**MYBPHL (Myosin-binding protein H-like), Homo sapiens**

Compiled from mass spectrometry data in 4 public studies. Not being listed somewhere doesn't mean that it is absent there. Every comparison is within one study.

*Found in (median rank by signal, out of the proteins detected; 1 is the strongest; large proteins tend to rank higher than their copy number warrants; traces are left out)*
right atrial appendage | #300 of 3900 (1 study)
left atrial appendage | #260 of 2200 (1 study)
left atrium | #480 of 5300 (1 study)
right atrium | #540 of 5200 (2 studies, 540 to 550)